strip1, Striatin-interacting protein 1 homolog, Danio rerio

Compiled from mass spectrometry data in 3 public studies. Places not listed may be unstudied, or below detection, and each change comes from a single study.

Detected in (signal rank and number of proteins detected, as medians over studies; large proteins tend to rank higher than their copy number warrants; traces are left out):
- PAC2 cells | no. 2000 of 6400 (1 study)
- liver | no. 2800 of 5200 (1 study)
- embryo | no. 3800 of 7700 (1 study)